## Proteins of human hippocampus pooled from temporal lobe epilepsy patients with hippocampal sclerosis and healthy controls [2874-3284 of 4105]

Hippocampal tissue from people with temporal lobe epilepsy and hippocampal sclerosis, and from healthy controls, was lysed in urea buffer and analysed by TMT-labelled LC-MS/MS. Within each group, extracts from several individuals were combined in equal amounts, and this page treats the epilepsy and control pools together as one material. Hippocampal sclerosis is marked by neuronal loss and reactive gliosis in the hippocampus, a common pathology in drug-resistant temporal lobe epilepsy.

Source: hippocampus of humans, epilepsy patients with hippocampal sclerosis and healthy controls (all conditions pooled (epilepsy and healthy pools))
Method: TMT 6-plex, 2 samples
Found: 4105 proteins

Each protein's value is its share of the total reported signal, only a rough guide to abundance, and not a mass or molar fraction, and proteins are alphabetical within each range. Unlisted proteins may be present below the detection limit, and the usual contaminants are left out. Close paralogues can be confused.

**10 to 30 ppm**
symbol	protein name
AARS2	Alanine--tRNA ligase, mitochondrial
ACBD6	Acyl-CoA-binding domain-containing protein 6
ACY3	N-acyl-aromatic-L-amino acid amidohydrolase (carboxylate-forming)
ADGRG1	Adhesion G-protein coupled receptor G1
ADRM1	Proteasomal ubiquitin receptor ADRM1
AGPAT1	1-acyl-sn-glycerol-3-phosphate acyltransferase alpha
AGPS	Alkyldihydroxyacetonephosphate synthase, peroxisomal
AIF1	Allograft inflammatory factor 1
AKAP1	A-kinase anchor protein 1, mitochondrial
ALDH16A1	Aldehyde dehydrogenase family 16 member A1
ALDH1A2	Retinal dehydrogenase 2
ALS2	Alsin
AMOT	Angiomotin
AMPD3	AMP deaminase 3
ANK1	Ankyrin-1
APBB1	Amyloid beta precursor protein binding family B member 1
APOA4	Apolipoprotein A-IV
APOB	Apolipoprotein B-100
APOC3	Apolipoprotein C-III
ARHGAP39	Rho GTPase-activating protein 39
ARIH1	E3 ubiquitin-protein ligase ARIH1
ARMC8	Armadillo repeat-containing protein 8
ARMCX3	Armadillo repeat-containing X-linked protein 3
ATAD3B	ATPase family AAA domain-containing protein 3B
ATG2B	Autophagy-related protein 2 homolog B
ATL3	Atlastin-3
ATP13A1	Endoplasmic reticulum transmembrane helix translocase
ATP5MF	ATP synthase F(0) complex subunit f, mitochondrial
AVL9	Late secretory pathway protein AVL9 homolog
BCAM	Basal cell adhesion molecule
BCAP29	B-cell receptor-associated protein 29
BCAS2	Pre-mRNA-splicing factor SPF27
BCKDK	Branched-chain alpha-ketoacid dehydrogenase kinase
BCLAF1	Bcl-2-associated transcription factor 1
BICD2	Protein bicaudal D homolog 2
BIRC2	Baculoviral IAP repeat-containing protein 2
BNIP1	Vesicle transport protein SEC20
BORCS5	BLOC-1-related complex subunit 5
BTN3A3	Butyrophilin subfamily 3 member A3
C1QC	Complement C1q subcomponent subunit C
C4BPA	C4b-binding protein alpha chain
C8orf82	UPF0598 protein C8orf82
CACNB3	Voltage-dependent L-type calcium channel subunit beta-3
CAMK2N1	Calcium/calmodulin-dependent protein kinase II inhibitor 1
CARMIL1	F-actin-uncapping protein LRRC16A
CARTPT	Cocaine- and amphetamine-regulated transcript protein
CBARP	Voltage-dependent calcium channel beta subunit-associated regulatory protein
CBR3	Carbonyl reductase [NADPH] 3
CBX1	Chromobox protein homolog 1
CCDC47	PAT complex subunit CCDC47
CCDC50	Coiled-coil domain-containing protein 50
CCDC90B	Coiled-coil domain-containing protein 90B, mitochondrial
CD14	Monocyte differentiation antigen CD14
CD151	CD151 antigen
CDC42BPA	Serine/threonine-protein kinase MRCK alpha
CDC42EP1	Cdc42 effector protein 1
CDK16	Cyclin-dependent kinase 16
CDKN1B	Cyclin-dependent kinase inhibitor 1B
CHD4	Chromodomain-helicase-DNA-binding protein 4
CHMP3	Charged multivesicular body protein 3
CHMP6	Charged multivesicular body protein 6
CIAO2B	Cytosolic iron-sulfur assembly component 2B
CLSTN2	Calsyntenin-2
CLTCL1	Clathrin heavy chain 2
CLVS1	Clavesin-1
CNOT4	CCR4-NOT transcription complex subunit 4
CNPY3	Protein canopy homolog 3
COA7	Cytochrome c oxidase assembly factor 7
COL14A1	Collagen alpha-1(XIV) chain
COMMD10	COMM domain-containing protein 10
COMMD3	COMM domain-containing protein 3
COMMD6	COMM domain-containing protein 6
COPS7A	COP9 signalosome complex subunit 7a
COQ8A	Atypical kinase COQ8A, mitochondrial
CPEB4	Cytoplasmic polyadenylation element-binding protein 4
CPOX	Oxygen-dependent coproporphyrinogen-III oxidase, mitochondrial
CRABP1	Cellular retinoic acid-binding protein 1
CRHBP	Corticotropin-releasing factor-binding protein
CRTC1	CREB-regulated transcription coactivator 1
CSNK1E	Casein kinase I isoform epsilon
CSNK1G1	Casein kinase I isoform gamma-1
CTPS2	CTP synthase 2
CTSZ	Cathepsin Z
CYB5A	Cytochrome b5
CYTH1	Cytohesin-1
DCC	Netrin receptor DCC
DENND10	DENN domain-containing protein 10
DEPTOR	DEP domain-containing mTOR-interacting protein
DHX15	ATP-dependent RNA helicase DHX15
DHX30	ATP-dependent RNA helicase DHX30
DIP2C	Disco-interacting protein 2 homolog C
DLGAP2	Disks large-associated protein 2
DNAJC3	DnaJ homolog subfamily C member 3
DOCK10	Dedicator of cytokinesis protein 10
DOCK3	Dedicator of cytokinesis protein 3
DPP7	Dipeptidyl peptidase 2
DPP9	Dipeptidyl peptidase 9
DRG1	Developmentally-regulated GTP-binding protein 1
DTX3	Probable E3 ubiquitin-protein ligase DTX3
DTYMK	Thymidylate kinase
DUT	Deoxyuridine 5'-triphosphate nucleotidohydrolase, mitochondrial
EDC4	Enhancer of mRNA-decapping protein 4
EFNB2	Ephrin-B2
EFR3A	Protein EFR3 homolog A
EGFR	Epidermal growth factor receptor
EIF1B	Eukaryotic translation initiation factor 1b
EIF3M	Eukaryotic translation initiation factor 3 subunit M
ELAVL2	ELAV-like protein 2
ELFN2	Protein phosphatase 1 regulatory subunit 29
EMC2	ER membrane protein complex subunit 2
EMC7	Endoplasmic reticulum membrane protein complex subunit 7
EMD	Emerin
ENPP4	Bis(5'-adenosyl)-triphosphatase ENPP4
EPM2AIP1	EPM2A-interacting protein 1
ERLIN1	Erlin-1
ERMP1	Endoplasmic reticulum metallopeptidase 1
FAIM2	Protein lifeguard 2
FAM120C	Constitutive coactivator of PPAR-gamma-like protein 2
FAM3C	Protein FAM3C
FBL	rRNA 2'-O-methyltransferase fibrillarin
FBLN1	Fibulin-1
FBXL15	F-box/LRR-repeat protein 15
FBXL20	F-box/LRR-repeat protein 20
FGD4	FYVE, RhoGEF and PH domain-containing protein 4
FGF1	Fibroblast growth factor 1
FNDC3A	Fibronectin type-III domain-containing protein 3A
FNTA	Protein farnesyltransferase/geranylgeranyltransferase type-1 subunit alpha
FNTB	Protein farnesyltransferase subunit beta
FOLR2	Folate receptor beta
FRMD4A	FERM domain-containing protein 4A
FRY	Protein furry homolog
FUBP3	Far upstream element-binding protein 3
FYN	Tyrosine-protein kinase Fyn
G3BP1	Ras GTPase-activating protein-binding protein 1
GABRA5	Gamma-aminobutyric acid receptor subunit alpha-5
GABRB2	Gamma-aminobutyric acid receptor subunit beta-2
GABRG2	Gamma-aminobutyric acid receptor subunit gamma-2
GALC	Galactocerebrosidase
GALE	UDP-glucose 4-epimerase
GALM	Galactose mutarotase
GDPD1	Lysophospholipase D GDPD1
GIGYF2	GRB10-interacting GYF protein 2
GIT2	ARF GTPase-activating protein GIT2
GMPPA	Mannose-1-phosphate guanylyltransferase regulatory subunit alpha
GNA11	Guanine nucleotide-binding protein subunit alpha-11
GNAI3	Guanine nucleotide-binding protein G(i) subunit alpha-3
GNB1L	Guanine nucleotide-binding protein subunit beta-like protein 1
GOLGA2	Golgin subfamily A member 2
GPRASP2	G-protein coupled receptor-associated sorting protein 2
GPT2	Alanine aminotransferase 2
GRN	Progranulin
GSTZ1	Maleylacetoacetate isomerase
GUCY1A1	Guanylate cyclase soluble subunit alpha-1
GYS1	Glycogen [starch] synthase, muscle
HDAC4	Histone deacetylase 4
HEATR5B	HEAT repeat-containing protein 5B
HERC1	Probable E3 ubiquitin-protein ligase HERC1
HID1	Protein HID1
HSPA1L	Heat shock 70 kDa protein 1-like
HTRA1	Serine protease HTRA1
HYPK	Huntingtin-interacting protein K
IBA57	Iron-sulfur cluster assembly factor IBA57, mitochondrial
ICA1L	Islet cell autoantigen 1-like protein
IGHV3-33	Immunoglobulin heavy variable 3-33
IGKV2-30	Immunoglobulin kappa variable 2-30
IGKV3-20	Immunoglobulin kappa variable 3-20
IGKV4-1	Immunoglobulin kappa variable 4-1
IGSF1	Immunoglobulin superfamily member 1
INPP4B	Inositol polyphosphate 4-phosphatase type II
ISYNA1	Inositol-3-phosphate synthase 1
ITCH	E3 ubiquitin-protein ligase Itchy homolog
ITGB4	Integrin beta-4
ITIH1	Inter-alpha-trypsin inhibitor heavy chain H1
JAM3	Junctional adhesion molecule C
KAZN	Kazrin
KCNAB1	Voltage-gated potassium channel subunit beta-1
KIFBP	KIF-binding protein
KLC4	Kinesin light chain 4
KPNA1	Importin subunit alpha-5
LACTB2	Endoribonuclease LACTB2
LAMP2	Lysosome-associated membrane glycoprotein 2
LAMTOR5	Ragulator complex protein LAMTOR5
LDB3	LIM domain-binding protein 3
LGI3	Leucine-rich repeat LGI family member 3
LMAN1	Protein ERGIC-53
LMBRD2	G-protein coupled receptor-associated protein LMBRD2
LSM14A	Protein LSM14 homolog A
LSM2	U6 snRNA-associated Sm-like protein LSm2
LTF	Lactotransferrin
LUC7L	Putative RNA-binding protein Luc7-like 1
LUM	Lumican
LZTS1	Leucine zipper putative tumor suppressor 1
MAN2C1	Alpha-mannosidase 2C1
MAST1	Microtubule-associated serine/threonine-protein kinase 1
MAST3	Microtubule-associated serine/threonine-protein kinase 3
MEAK7	MTOR-associated protein MEAK7
MFF	Mitochondrial fission factor
MGST1	Microsomal glutathione S-transferase 1
MGST3	Glutathione S-transferase 3, mitochondrial
MICU1	Calcium uptake protein 1, mitochondrial
MICU3	Calcium uptake protein 3, mitochondrial
MLEC	Malectin
MLST8	Target of rapamycin complex subunit LST8
MOB2	MOB kinase activator 2
MOCS1	Molybdenum cofactor biosynthesis protein 1
MRI1	Methylthioribose-1-phosphate isomerase
MRPL11	Large ribosomal subunit protein uL11m
MRPL19	Large ribosomal subunit protein bL19m
MRPL39	Large ribosomal subunit protein mL39
MRPL43	Large ribosomal subunit protein mL43
MRPL49	Large ribosomal subunit protein mL49
MRPS17	Small ribosomal subunit protein uS17m
MRPS23	Small ribosomal subunit protein mS23
MRPS26	Small ribosomal subunit protein mS26
MRPS27	Small ribosomal subunit protein mS27
MRPS35	Small ribosomal subunit protein mS35
MRPS9	Small ribosomal subunit protein uS9m
MTIF2	Translation initiation factor IF-2, mitochondrial
MTMR10	Myotubularin-related protein 10
MTMR12	Myotubularin-related protein 12
MTOR	Serine/threonine-protein kinase mTOR
MTRES1	Mitochondrial transcription rescue factor 1
MVB12B	Multivesicular body subunit 12B
MVK	Mevalonate kinase
MX1	Interferon-induced GTP-binding protein Mx1
MYO1C	Unconventional myosin-Ic
NAPEPLD	N-acyl-phosphatidylethanolamine-hydrolyzing phospholipase D
NCKIPSD	NCK-interacting protein with SH3 domain
NDUFAF3	NADH dehydrogenase [ubiquinone] 1 alpha subcomplex assembly factor 3
NDUFAF5	Arginine-hydroxylase NDUFAF5, mitochondrial
NDUFAF8	NADH dehydrogenase [ubiquinone] 1 alpha subcomplex assembly factor 8
NECAP2	Adaptin ear-binding coat-associated protein 2
NGEF	Ephexin-1
NICOL1	NELL2-interacting cell ontogeny regulator 1
NLGN2	Neuroligin-2
NPY	Pro-neuropeptide Y
NRBP1	Nuclear receptor-binding protein
NSDHL	Sterol-4-alpha-carboxylate 3-dehydrogenase, decarboxylating
NT5DC1	5'-nucleotidase domain-containing protein 1
NTMT1	N-terminal Xaa-Pro-Lys N-methyltransferase 1
NUBP2	Cytosolic Fe-S cluster assembly factor NUBP2
NUBPL	Iron-sulfur cluster transfer protein NUBPL
NUDT16L1	Tudor-interacting repair regulator protein
NUP214	Nuclear pore complex protein Nup214
NUP62	Nuclear pore glycoprotein p62
NUP93	Nuclear pore complex protein Nup93
OPA3	Optic atrophy 3 protein
OPLAH	5-oxoprolinase
OSBPL2	Oxysterol-binding protein-related protein 2
OSBPL6	Oxysterol-binding protein-related protein 6
PABPN1	Polyadenylate-binding protein 2
PAXX	Protein PAXX
PCDH10	Protocadherin-10
PDE4B	3',5'-cyclic-AMP phosphodiesterase 4B
PDLIM4	PDZ and LIM domain protein 4
PDP1	[Pyruvate dehydrogenase [acetyl-transferring]]-phosphatase 1, mitochondrial
PHKB	Phosphorylase b kinase regulatory subunit beta
PIK3C3	Phosphatidylinositol 3-kinase catalytic subunit type 3
PIK3R4	Phosphoinositide 3-kinase regulatory subunit 4
PISD	Phosphatidylserine decarboxylase proenzyme, mitochondrial
PITPNB	Phosphatidylinositol transfer protein beta isoform
PLEKHA7	Pleckstrin homology domain-containing family A member 7
PLPP3	Phospholipid phosphatase 3
PLXNC1	Plexin-C1
PML	Protein PML
PODXL2	Podocalyxin-like protein 2
PPIE	Peptidyl-prolyl cis-trans isomerase E
PPIH	Peptidyl-prolyl cis-trans isomerase H
PPIP5K1	Inositol hexakisphosphate and diphosphoinositol-pentakisphosphate kinase 1
PPP1R12C	Protein phosphatase 1 regulatory subunit 12C
PPP2R5A	Serine/threonine-protein phosphatase 2A 56 kDa regulatory subunit alpha isoform
PPP2R5B	Serine/threonine-protein phosphatase 2A 56 kDa regulatory subunit beta isoform
PPTC7	Protein phosphatase PTC7 homolog
PRAF2	PRA1 family protein 2
PRCP	Lysosomal Pro-X carboxypeptidase
PREB	Guanine nucleotide-exchange factor SEC12
PRKAA2	5'-AMP-activated protein kinase catalytic subunit alpha-2
PRMT1	Protein arginine N-methyltransferase 1
PRPS2	Ribose-phosphate pyrophosphokinase 2
PSMD5	26S proteasome non-ATPase regulatory subunit 5
PTGFRN	Prostaglandin F2 receptor negative regulator
PTPN12	Tyrosine-protein phosphatase non-receptor type 12
PTPN5	Tyrosine-protein phosphatase non-receptor type 5
PTPRA	Receptor-type tyrosine-protein phosphatase alpha
PTPRF	Receptor-type tyrosine-protein phosphatase F
PTPRN	Receptor-type tyrosine-protein phosphatase-like N
PXN	Paxillin
QARS1	Glutamine--tRNA ligase
RAB12	Ras-related protein Rab-12
RAB1B	Ras-related protein Rab-1B
RAB24	Ras-related protein Rab-24
RAB3B	Ras-related protein Rab-3B
RAB5A	Ras-related protein Rab-5A
RAB8A	Ras-related protein Rab-8A
RANBP2	E3 SUMO-protein ligase RanBP2
RAP2A	Ras-related protein Rap-2a
RASA1	Ras GTPase-activating protein 1
RBM12	RNA-binding protein 12
RBM25	RNA-binding protein 25
RBM39	RNA-binding protein 39
RCC2	Protein RCC2
RDH14	Retinol dehydrogenase 14
RGS17	Regulator of G-protein signaling 17
RGS7BP	Regulator of G-protein signaling 7-binding protein
RIN1	Ras and Rab interactor 1
RNASET2	Ribonuclease T2
RNF114	E3 ubiquitin-protein ligase RNF114
RNF126	E3 ubiquitin-protein ligase RNF126
RNF141	RING finger protein 141
RPL13	Large ribosomal subunit protein eL13
RPL21	Large ribosomal subunit protein eL21
RPL29	Large ribosomal subunit protein eL29
RPLP1	Large ribosomal subunit protein P1
RPS26	Small ribosomal subunit protein eS26
RTKN	Rhotekin
RUNDC3A	RUN domain-containing protein 3A
RWDD1	RWD domain-containing protein 1
SARM1	NAD(+) hydrolase SARM1
SARNP	SAP domain-containing ribonucleoprotein
SART3	Spliceosome associated factor 3, U4/U6 recycling protein
SAT2	Thialysine N-epsilon-acetyltransferase
SBF2	Myotubularin-related protein 13
SCG5	Neuroendocrine protein 7B2
SCN3B	Sodium channel regulatory subunit beta-3
SCYL2	SCY1-like protein 2
SEC16A	Protein transport protein Sec16A
SELENOF	Selenoprotein F
SELENOM	Selenoprotein M
SEZ6L	Seizure 6-like protein
SF3B2	Splicing factor 3B subunit 2
SF3B6	Splicing factor 3B subunit 6
SHFL	Shiftless antiviral inhibitor of ribosomal frameshifting protein
SHOC2	Leucine-rich repeat protein SHOC-2
SHROOM2	Protein Shroom2
SLC16A1	Monocarboxylate transporter 1
SLC25A1	Tricarboxylate transport protein, mitochondrial
SLC25A24	Mitochondrial adenyl nucleotide antiporter SLC25A24
SLC27A4	Long-chain fatty acid transport protein 4
SLC30A9	Proton-coupled zinc antiporter SLC30A9, mitochondrial
SLC39A10	Zinc transporter ZIP10
SLC9A1	Sodium/hydrogen exchanger 1
SLTM	SAFB-like transcription modulator
SMARCA2	SWI/SNF-related matrix-associated actin-dependent regulator of chromatin subfamily A member 2
SMARCA5	SWI/SNF-related matrix-associated actin-dependent regulator of chromatin subfamily A member 5
SMOC1	SPARC-related modular calcium-binding protein 1
SMYD3	Histone-lysine N-methyltransferase SMYD3
SNF8	Vacuolar-sorting protein SNF8
SNPH	Syntaphilin
SNRPC	U1 small nuclear ribonucleoprotein C
SNX30	Sorting nexin-30
SPAST	Spastin
SPATA20	Spermatogenesis-associated protein 20
SPOCK2	Testican-2
SRSF11	Serine/arginine-rich splicing factor 11
SRXN1	Sulfiredoxin-1
STAM2	Signal transducing adapter molecule 2
STARD10	START domain-containing protein 10
STAU2	Double-stranded RNA-binding protein Staufen homolog 2
STX17	Syntaxin-17
SYMPK	Symplekin
SYNPO2	Synaptopodin-2
SYNRG	Synergin gamma
TARS3	Threonine--tRNA ligase 2, cytoplasmic
TBC1D23	TBC1 domain family member 23
TBCEL	Tubulin-specific chaperone cofactor E-like protein
TBL1XR1	F-box-like/WD repeat-containing protein TBL1XR1
TBRG4	FAST kinase domain-containing protein 4
TCEAL3	Transcription elongation factor A protein-like 3
TIAM1	Rho guanine nucleotide exchange factor TIAM1
TMLHE	Trimethyllysine dioxygenase, mitochondrial
TMX3	Protein disulfide-isomerase TMX3
TNIK	TRAF2 and NCK-interacting protein kinase
TOMM20	Mitochondrial import receptor subunit TOM20 homolog
TOR1AIP1	Torsin-1A-interacting protein 1
TP53BP1	TP53-binding protein 1
TP53I11	Tumor protein p53-inducible protein 11
TRA2B	Transformer-2 protein homolog beta
TRIM32	E3 ubiquitin-protein ligase TRIM32
TTC38	Tetratricopeptide repeat protein 38
TTC39C	Tetratricopeptide repeat protein 39C
TTYH1	Protein tweety homolog 1
TTYH3	Protein tweety homolog 3
TXLNA	Alpha-taxilin
TYMP	Thymidine phosphorylase
UBE2I	SUMO-conjugating enzyme UBC9
UBE2Z	Ubiquitin-conjugating enzyme E2 Z
UBE3C	Ubiquitin-protein ligase E3C
UBQLN4	Ubiquilin-4
UBR1	E3 ubiquitin-protein ligase UBR1
UBR3	E3 ubiquitin-protein ligase UBR3
UBXN1	UBX domain-containing protein 1
USP4	Ubiquitin carboxyl-terminal hydrolase 4
VASP	Vasodilator-stimulated phosphoprotein
VMA22	Vacuolar ATPase assembly protein VMA22
VPS13A	Intermembrane lipid transfer protein VPS13A
VPS16	Vacuolar protein sorting-associated protein 16 homolog
VPS28	Vacuolar protein sorting-associated protein 28 homolog
VPS4B	Vacuolar protein sorting-associated protein 4B
VTI1A	Vesicle transport through interaction with t-SNAREs homolog 1A
VTN	Vitronectin
VWA1	von Willebrand factor A domain-containing protein 1
WASHC3	WASH complex subunit 3
WDR11	WD repeat-containing protein 11
WDR17	WD repeat-containing protein 17
WDR81	WD repeat-containing protein 81
WDR91	WD repeat-containing protein 91
XPO7	Exportin-7
ZFR	Zinc finger RNA-binding protein
ZFYVE21	Zinc finger FYVE domain-containing protein 21
ZSCAN18	Zinc finger and SCAN domain-containing protein 18
ZW10	Centromere/kinetochore protein zw10 homolog